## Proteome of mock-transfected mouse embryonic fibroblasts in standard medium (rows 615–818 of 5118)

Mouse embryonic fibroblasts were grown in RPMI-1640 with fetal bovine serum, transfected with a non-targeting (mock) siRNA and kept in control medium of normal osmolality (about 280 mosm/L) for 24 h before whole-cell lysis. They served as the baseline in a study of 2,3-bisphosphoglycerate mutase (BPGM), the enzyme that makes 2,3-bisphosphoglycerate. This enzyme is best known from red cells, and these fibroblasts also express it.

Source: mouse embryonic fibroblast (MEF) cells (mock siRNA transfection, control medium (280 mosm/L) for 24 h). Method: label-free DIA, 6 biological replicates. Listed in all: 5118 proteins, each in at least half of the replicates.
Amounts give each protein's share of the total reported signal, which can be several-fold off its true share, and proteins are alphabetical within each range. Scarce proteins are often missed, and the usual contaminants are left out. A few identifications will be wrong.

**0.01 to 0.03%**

| symbol | protein name |
| --- | --- |
| Abcf2 | ATP-binding cassette sub-family F member 2 |
| Acadl | Long-chain specific acyl-CoA dehydrogenase, mitochondrial |
| Acads | Short-chain specific acyl-CoA dehydrogenase, mitochondrial |
| Acat2 | Acetyl-CoA acetyltransferase, cytosolic |
| Acot7 | Cytosolic acyl coenzyme A thioester hydrolase |
| Actr1a/Actr1b | Alpha-centractin |
| Adgb | Androglobin |
| Adk | Adenosine kinase |
| Adrm1 | Proteasomal ubiquitin receptor ADRM1 |
| Adsl | Adenylosuccinate lyase |
| Ahsa1 | Activator of 90 kDa heat shock protein ATPase homolog 1 |
| Aimp1 | Aminoacyl tRNA synthase complex-interacting multifunctional protein 1 |
| Aimp2 | Aminoacyl tRNA synthase complex-interacting multifunctional protein 2 |
| Akr1e2 | 1,5-anhydro-D-fructose reductase |
| Anxa6 | Annexin A6 |
| Ap2a2 | AP-2 complex subunit alpha-2 |
| Arl8a/Arl8b | ADP-ribosylation factor-like protein 8A |
| Arpc1b | Actin-related protein 2/3 complex subunit 1B |
| Arpc2 | Actin-related protein 2/3 complex subunit 2 |
| Atp6v1a | V-type proton ATPase catalytic subunit A |
| Atxn2l | Ataxin-2-like protein |
| Baz1b | Tyrosine-protein kinase BAZ1B |
| Baz2a | Bromodomain adjacent to zinc finger domain protein 2A |
| Cacybp | Calcyclin-binding protein |
| Cand1 | Cullin-associated NEDD8-dissociated protein 1 |
| Capza1 | F-actin-capping protein subunit alpha-1 |
| Cars1 | Cysteine--tRNA ligase, cytoplasmic |
| Casp3 | Caspase-3 |
| Cbx3 | Chromobox protein homolog 3 |
| Cd2ap | CD2-associated protein |
| Cdc5l | Cell division cycle 5-like protein |
| Cdk2 | Cyclin-dependent kinase 2 |
| Celf1 | CUGBP Elav-like family member 1 |
| Colgalt1 | Procollagen galactosyltransferase 1 |
| Copb1 | Coatomer subunit beta |
| Copg1 | Coatomer subunit gamma-1 |
| Cpsf6 | Cleavage and polyadenylation specificity factor subunit 6 |
| Crip2 | Cysteine-rich protein 2 |
| Csde1 | Cold shock domain-containing protein E1 |
| Ctnna1 | Catenin alpha-1 |
| Ctps1 | CTP synthase 1 |
| Ctsb | Cathepsin B |
| Ctsd | Cathepsin D |
| Dbn1 | Drebrin |
| Ddost | Dolichyl-diphosphooligosaccharide--protein glycosyltransferase 48 kDa subunit |
| Ddx19a | ATP-dependent RNA helicase DDX19A |
| Dhfr | Dihydrofolate reductase |
| Dkc1 | H/ACA ribonucleoprotein complex subunit DKC1 |
| Dlat | Dihydrolipoyllysine-residue acetyltransferase component of pyruvate dehydrogenase complex, mitochondrial |
| Dnaja1 | DnaJ homolog subfamily A member 1 |
| Dnajc8 | DnaJ homolog subfamily C member 8 |
| Dnm1l | Dynamin-1-like protein |
| Dnmt1 | DNA (cytosine-5)-methyltransferase 1 |
| Dnttip2 | Deoxynucleotidyltransferase terminal-interacting protein 2 |
| Dpp3 | Dipeptidyl peptidase 3 |
| Echs1 | Enoyl-CoA hydratase, mitochondrial |
| Eftud2 | 116 kDa U5 small nuclear ribonucleoprotein component |
| Ehd1 | EH domain-containing protein 1 |
| Eif2a | Eukaryotic translation initiation factor 2A |
| Eif3j1 | Eukaryotic translation initiation factor 3 subunit J-A |
| Eif3k | Eukaryotic translation initiation factor 3 subunit K |
| Elob | Elongin-B |
| Eloc | Elongin-C |
| Eno3 | Beta-enolase |
| Erp29 | Endoplasmic reticulum resident protein 29 |
| Etf1 | Eukaryotic peptide chain release factor subunit 1 |
| Fdps | Farnesyl pyrophosphate synthase |
| Fh | Fumarate hydratase, mitochondrial |
| Fis1 | Mitochondrial fission 1 protein |
| Fkbp11 | Peptidyl-prolyl cis-trans isomerase FKBP11 |
| Fxr1 | RNA-binding protein FXR1 |
| G6pdx | Glucose-6-phosphate 1-dehydrogenase X |
| Gar1 | H/ACA ribonucleoprotein complex subunit 1 |
| Glg1 | Golgi apparatus protein 1 |
| Glrx3 | Glutaredoxin-3 |
| Got1 | Aspartate aminotransferase, cytoplasmic |
| Gtf2i | General transcription factor II-I |
| Gtpbp4 | GTP-binding protein 4 |
| Hars1 | Histidine--tRNA ligase, cytoplasmic |
| Hmgcs1 | Hydroxymethylglutaryl-CoA synthase, cytoplasmic |
| Hmgn2 | Non-histone chromosomal protein HMG-17 |
| Hnrnpul2 | Heterogeneous nuclear ribonucleoprotein U-like protein 2 |
| Idh3a | Isocitrate dehydrogenase [NAD] subunit alpha, mitochondrial |
| Ifi211/Ifi204 | Interferon-activable protein 211 |
| Igf2bp1 | Insulin-like growth factor 2 mRNA-binding protein 1 |
| Ipo7 | Importin-7 |
| Iqgap1 | Ras GTPase-activating-like protein IQGAP1 |
| Iqgap2/Iqgap1 | Ras GTPase-activating-like protein IQGAP2 |
| Itga3 | Integrin alpha-3 |
| Jpt2 | Jupiter microtubule associated homolog 2 |
| Lamc1 | Laminin subunit gamma-1 |
| Lamp1 | Lysosome-associated membrane glycoprotein 1 |
| Larp1 | La-related protein 1 |
| Larp4 | La-related protein 4 |
| Lbr | Delta(14)-sterol reductase LBR |
| Lrpprc | Leucine-rich PPR motif-containing protein, mitochondrial |
| Mad2l1 | Mitotic spindle assembly checkpoint protein MAD2A |
| Map2k1 | Dual specificity mitogen-activated protein kinase kinase 1 |
| Map4 | Microtubule-associated protein 4 |
| Map7d1 | MAP7 domain-containing protein 1 |
| Mapre1 | Microtubule-associated protein RP/EB family member 1 |
| Me2 | NAD-dependent malic enzyme, mitochondrial |
| Msh6 | DNA mismatch repair protein Msh6 |
| Mtarc2 | Mitochondrial amidoxime reducing component 2 |
| Myg1 | MYG1 exonuclease |
| Myh11/Myh9 | Myosin-11 |
| Naa15 | N-alpha-acetyltransferase 15, NatA auxiliary subunit |
| Ndufs1 | NADH-ubiquinone oxidoreductase 75 kDa subunit, mitochondrial |
| Nmt1 | Glycylpeptide N-tetradecanoyltransferase 1 |
| Nop16 | Nucleolar protein 16 |
| Nop2 | 28S rRNA (cytosine-C(5))-methyltransferase |
| Nop58 | Nucleolar protein 58 |
| Nup155 | Nuclear pore complex protein Nup155 |
| Ogdh | 2-oxoglutarate dehydrogenase complex component E1 |
| Pacsin2 | Protein kinase C and casein kinase substrate in neurons protein 2 |
| Pafah1b1 | Platelet-activating factor acetylhydrolase IB subunit beta |
| Park7 | Parkinson disease protein 7 homolog |
| Parp1 | Poly [ADP-ribose] polymerase 1 |
| Pck2 | Phosphoenolpyruvate carboxykinase [GTP], mitochondrial |
| Pcnp | PEST proteolytic signal-containing nuclear protein |
| Pes1 | Pescadillo homolog |
| Pfdn2 | Prefoldin subunit 2 |
| Pgm1 | Phosphoglucomutase-1 |
| Pgrmc1 | Membrane-associated progesterone receptor component 1 |
| Phf5a | PHD finger-like domain-containing protein 5A |
| Plaa | Phospholipase A-2-activating protein |
| Plin3 | Perilipin-3 |
| Plod3 | Multifunctional procollagen lysine hydroxylase and glycosyltransferase LH3 |
| Pnn | Pinin |
| Ppp1cb | Serine/threonine-protein phosphatase PP1-beta catalytic subunit |
| Prkar1a | cAMP-dependent protein kinase type I-alpha regulatory subunit |
| Prkcsh | Glucosidase 2 subunit beta |
| Prmt1 | Protein arginine N-methyltransferase 1 |
| Psmb2 | Proteasome subunit beta type-2 |
| Psmb3 | Proteasome subunit beta type-3 |
| Psmb5 | Proteasome subunit beta type-5 |
| Psmb7 | Proteasome subunit beta type-7 |
| Psmd11 | 26S proteasome non-ATPase regulatory subunit 11 |
| Psmd3 | 26S proteasome non-ATPase regulatory subunit 3 |
| Ptges3 | Prostaglandin E synthase 3 |
| Qars1 | Glutamine--tRNA ligase |
| Rab14 | Ras-related protein Rab-14 |
| Rab2a | Ras-related protein Rab-2A |
| Rbm25 | RNA-binding protein 25 |
| Rfc5 | Replication factor C subunit 5 |
| Rnh1 | Ribonuclease inhibitor |
| Rpa2 | Replication protein A 32 kDa subunit |
| Rpl39 | Large ribosomal subunit protein eL39 |
| Rtcb | RNA-splicing ligase RtcB homolog |
| S100a11 | Protein S100-A11 |
| Scp2 | Sterol carrier protein 2 |
| Sdhb | Succinate dehydrogenase [ubiquinone] iron-sulfur subunit, mitochondrial |
| Sec22b | Vesicle-trafficking protein SEC22b |
| Septin11 | Septin-11 |
| Septin9 | Septin-9 |
| Sf1 | Splicing factor 1 |
| Sh3gl1 | Endophilin-A2 |
| Slc25a10 | Mitochondrial dicarboxylate carrier |
| Slc25a11 | Mitochondrial 2-oxoglutarate/malate carrier protein |
| Smc1a | Structural maintenance of chromosomes protein 1A |
| Smc3 | Structural maintenance of chromosomes protein 3 |
| Smc4 | Structural maintenance of chromosomes protein 4 |
| Snrpb2 | U2 small nuclear ribonucleoprotein B'' |
| Snrpd1 | Small nuclear ribonucleoprotein Sm D1 |
| Snrpf | Small nuclear ribonucleoprotein F |
| Snx12 | Sorting nexin-12 |
| Son | Protein SON |
| Spcs3 | Signal peptidase complex subunit 3 |
| Srm | Spermidine synthase |
| Srrm2 | Serine/arginine repetitive matrix protein 2 |
| Srsf9 | Serine/arginine-rich splicing factor 9 |
| Ssrp1 | FACT complex subunit SSRP1 |
| Stoml2 | Stomatin-like protein 2, mitochondrial |
| Stt3a | Dolichyl-diphosphooligosaccharide--protein glycosyltransferase subunit STT3A |
| Sucla2 | Succinate--CoA ligase [ADP-forming] subunit beta, mitochondrial |
| Sugt1 | Protein SGT1 homolog |
| Tcerg1 | Transcription elongation regulator 1 |
| Tcof1 | Treacle protein |
| Tma7 | Translation machinery-associated protein 7 |
| Tmed9 | Transmembrane emp24 domain-containing protein 9 |
| Tmem33 | Transmembrane protein 33 |
| Tmx3 | Protein disulfide-isomerase TMX3 |
| Tnks1bp1 | 182 kDa tankyrase-1-binding protein |
| Tnpo1 | Transportin-1 |
| Tomm70 | Mitochondrial import receptor subunit TOM70 |
| Tra2b | Transformer-2 protein homolog beta |
| Tubb2b | Tubulin beta-2B chain |
| U2af2 | Splicing factor U2AF 65 kDa subunit |
| U2surp | U2 snRNP-associated SURP motif-containing protein |
| Ube2d3 | Ubiquitin-conjugating enzyme E2 D3 |
| Ube2i | SUMO-conjugating enzyme UBC9 |
| Ube2k | Ubiquitin-conjugating enzyme E2 K |
| Ube2l3 | Ubiquitin-conjugating enzyme E2 L3 |
| Uggt1 | UDP-glucose:glycoprotein glucosyltransferase 1 |
| Umps | Uridine 5'-monophosphate synthase |
| Upf1 | Regulator of nonsense transcripts 1 |
| Usp39 | Ubiquitin carboxyl-terminal hydrolase 39 |
| Vamp8 | Vesicle-associated membrane protein 8 |
| Vcam1 | Vascular cell adhesion protein 1 |
| Vps29 | Vacuolar protein sorting-associated protein 29 |
| Vps35 | Vacuolar protein sorting-associated protein 35 |
| Xpo1 | Exportin-1 |
| Znf207 | BUB3-interacting and GLEBS motif-containing protein ZNF207 |
| Zyx | Zyxin |